# Leucine-rich repeat and IQ domain-containing protein 3 (LRRIQ3), Homo sapiens [A6PVS8]

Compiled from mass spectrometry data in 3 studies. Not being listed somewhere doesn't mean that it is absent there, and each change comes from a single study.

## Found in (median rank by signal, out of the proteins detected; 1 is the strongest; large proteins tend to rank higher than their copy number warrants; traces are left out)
  sperm; rank 3300 of 6800 (2 studies, 2700 to 3900)
  NCI-H2030 cells; rank 3400 of 6200 (1 study)
  A431 cells; rank 4500 of 7900 (1 study)
  BLM cells; rank 4600 of 7700 (1 study)